Herpud1 (Homocysteine-responsive endoplasmic reticulum-resident ubiquitin-like domain member 1 protein), Mus musculus

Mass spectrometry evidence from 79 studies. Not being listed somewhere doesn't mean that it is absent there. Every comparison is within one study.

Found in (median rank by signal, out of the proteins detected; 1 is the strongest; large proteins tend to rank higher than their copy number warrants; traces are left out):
pancreas — no. 2600 of 7400 (2 studies, 2100 to 3100)
Paneth cells — no. 2200 of 4600 (1 study)
Paneth cells (Mus musculus with Salmonella enterica) — no. 2300 of 4600 (1 study)
pancreatic islets — no. 3300 of 7000 (2 studies, 2100 to 4400)
hepatocytes — no. 3400 of 7100 (2 studies, 3200 to 3500)
sublingual gland — no. 2500 of 3900 (1 study)
liver — no. 3300 of 6400 (28 studies, middle half 2900 to 3900)
submandibular gland — no. 2600 of 3900 (1 study)
spleen — no. 3900 of 8700 (2 studies, 1800 to 6100)
colon epithelial cells — no. 2900 of 4700 (1 study)
fibroblasts — no. 4000 of 7900 (1 study)
immortalized macrophages — no. 3100 of 4900 (1 study)
kidney tubules — no. 3600 of 6100 (2 studies, 3500 to 3800)
bone marrow inflammatory monocytes — no. 4100 of 6700 (1 study)
lung — no. 4500 of 7900 (1 study)
intestinal epithelial cells — no. 4300 of 7300 (1 study)
NIH-3T3 cells — no. 3900 of 5700 (1 study)
E0771 cells — no. 4000 of 6000 (1 study)
BV-2 cells — no. 4200 of 6100 (2 studies, 4100 to 4200)
hepatoma cells — no. 5100 of 8600 (1 study)
MIN6 cells — no. 5100 of 8300 (1 study)
kidney — no. 5400 of 9200 (2 studies, 4500 to 6300)
colon — no. 5500 of 9400 (2 studies, 5200 to 5800)
embryonic fibroblasts — no. 5600 of 8900 (2 studies, 4900 to 6200)
cortical neurons — no. 6000 of 8600 (1 study)
brain — no. 7200 of 11000 (1 study)

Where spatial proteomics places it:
nucleus — liver

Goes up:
LPS + IL-4 stimulation vs naive [primary B cells from mouse lymph nodes, activated in culture]: 3-fold (n=3)
activated vs naive [primary B cells from mouse lymph nodes]: 7.1-fold (n=3)
LPS and IL-4 (24 h) vs naive [CD19+ B cells sorted from lymph nodes of adult C57BL/6 mice]: 1.9-fold (n=3)
anti-CD40 + IL-4 (40 h) vs naive [B cells purified from lymph nodes of adult C57BL/6 mice]: 1.8-fold (n=3)
anti-IgM + anti-CD40 + IL-4 (40 h) vs naive [B cells purified from lymph nodes of adult C57BL/6 mice]: 1.5-fold (n=3)
anti-IgM + IL-4 (40 h) vs naive [B cells purified from lymph nodes of adult C57BL/6 mice]: 1.6-fold (n=3)
sorafenib vs DMSO [C2C12 mouse myotubes]: 5.3-fold (n=3)
CD3/CD28 activation for 24 h vs non-stimulated, empty vector [primary CD4+ T cells from mice transduced with an empty vector]: quantified only in Control 24 h (n=4)
CD3/CD28 activation for 48 h vs non-stimulated, empty vector [primary CD4+ T cells from mice transduced with an empty vector]: quantified only in Control 48 h (n=4)
Dot1l knockout vs wild type [mouse CD8 T cells activated and expanded in culture for 8 days]: 1.8-fold (n=4)
wild-type C. rodentium-attached cells (6 dpi) vs uninfected [EpCAM+ colonic epithelial cells sorted from distal colon of C57BL/6 mice]: 2.1-fold (n=3)
CRM12 C. rodentium-attached cells (6 dpi) vs uninfected [EpCAM+ colonic epithelial cells sorted from distal colon of C57BL/6 mice]: 1.7-fold (n=3)
anti-CD3 restimulation (4.5 h) vs IL-2 maintained unstimulated, both untreated [mouse cytotoxic T lymphocytes (CD8+ effector T cells) expanded in culture]: 1.7-fold (n=4)
LPS (24 h) vs untreated, in wild type cells [immortalized adult-derived mouse microglial (IMG) cells]: 1.6-fold (n=3)
LPS (6 h) vs untreated [immortalised bone marrow-derived macrophages (iBMDM) from mice, control sgRNA]: 2.2-fold (n=4)
LPS (12 h) vs untreated [immortalised bone marrow-derived macrophages (iBMDM) from mice, control sgRNA]: 2-fold (n=4)
wild-type Citrobacter rodentium infection vs uninfected [intestinal epithelial cells isolated from the colon of mice]: 1.4-fold (n=2)
Mycobacterium tuberculosis infection (MOI 5, 24 h) vs uninfected [J774.2 mouse macrophage cells]: 1.7-fold (n=3)
DEN-induced tumor vs saline-treated liver [mitochondria isolated from liver of adult C3H/HeJ mice]: 6-fold (n=8)
Suox knockout vs wild type [liver of mice]: 2.3-fold (n=5)
with gut microbiota vs germ-free, both fed borage oil diet [liver of mice]: 1.8-fold (n=5)
CpG vs mock [MutuDC dendritic cell line from mouse]: 7.3-fold (n=3)
bafilomycin A1 vs mock [MutuDC dendritic cell line from mouse]: 2.6-fold (n=3)
imiquimod with vehicle gel vs vehicle gel only [back skin of adult mice]: 1.8-fold (n=6)
early pachytene vs zygotene spermatocytes [sorted male germ cells from mouse testis]: 3-fold (n=3)

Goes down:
DSS colitis day 10 vs healthy [decellularized extracellular matrix of colon from mice]: 5.6-fold (n=5)
Usp30 knockout vs wild type, IL-2 maintained [in vitro activated cytotoxic T lymphocytes from mouse, maintained in IL-2]: 1.9-fold (n=4)
Usp30 knockout vs wild type, both restimulated with anti-CD3 for 4.5 h [in vitro activated cytotoxic T lymphocytes from mouse, maintained in IL-2]: 2-fold (n=4)
cycloheximide vs none, during 4.5 h anti-CD3 restimulation, Usp30 knockout [in vitro activated cytotoxic T lymphocytes from mouse, maintained in IL-2]: 37-fold (n=4)
oxaliplatin (50 uM, 48 h) vs vehicle [cultured dorsal root ganglion explants of adult wild-type mice]: quantified only in Vehicle (n=4)
day 3 vs day 0 of reprogramming, CYLD-deficient [mouse embryonic fibroblasts and early iPSC colonies during reprogramming with Yamanaka factors]: 1.8-fold (n=3)
200 nM halofuginone (5 h) vs untreated, in eIF2α S/S cells [mouse embryonic fibroblasts with wild-type eIF2α (S/S)]: 1.4-fold (n=2)
200 nM halofuginone (5 h) vs untreated, in eIF2α A/A cells [mouse embryonic fibroblasts with non-phosphorylatable eIF2α (S51A, A/A)]: 1.3-fold (n=2)
50 nM rapamycin (40 h) vs DMSO in Elp3 knockout cells [mouse EPP2 pancreatic cancer cells with doxycycline-induced Cas9]: 1.6-fold (n=5)
Lrrc58 siRNA B vs scramble siRNA [primary hepatocytes isolated from mouse liver, cultured]: 1.4-fold (n=5)
Foxn1 overexpression vs GFP control, both in normoxia [cultured mouse keratinocytes co-cultured with dermal fibroblasts]: 1.9-fold
Foxn1 overexpression vs GFP control, both in hypoxia [cultured mouse keratinocytes co-cultured with dermal fibroblasts]: 2.5-fold
CDAHFD vs regular chow [liver of mice]: 1.6-fold (n=6)
HPRT1 DsiRNA lipid nanoparticles vs no lipid nanoparticles, LDLR knockout [liver of mice]: 4.3-fold (n=3)
hepatocyte-specific Atg7 knockout vs control [cytoplasmic fraction of livers from 3-month-old C57BL/6 mice]: 3.8-fold
hepatocyte Atg7 knockout with p62 S351A vs control [cytoplasmic fraction of livers from 3-month-old C57BL/6 mice]: 7.5-fold
GCN2iB vs DMSO, in low arginine medium [mouse MBEC4 brain microvascular endothelial cells]: 1.8-fold (n=3)
cerulein-induced acute pancreatitis vs sham [pancreas of mice]: 2.9-fold (n=6)
round spermatids vs late diplotene spermatocytes [sorted male germ cells from mouse testis]: 2.1-fold (n=3)
early diplotene vs late pachytene spermatocytes [sorted male germ cells from mouse testis]: 2.6-fold (n=3)

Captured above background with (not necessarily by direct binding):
FLAG-Eif4a2 PTC pull-down vs empty FLAG vector [anti-FLAG pull-downs from Eif4a2-knockout mouse embryonic stem cells]: quantified only in Eif4a2 PTC (n=3)

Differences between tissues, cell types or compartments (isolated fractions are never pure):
kidney vs liver, ZT4 [Mus musculus nuclear extract]: 2-fold lower (n=3)
liver vs brain [Mus musculus]: 2.1-fold higher (n=2)
lung vs liver, ZT10 [Mus musculus nuclear extract]: 3.1-fold lower (n=3)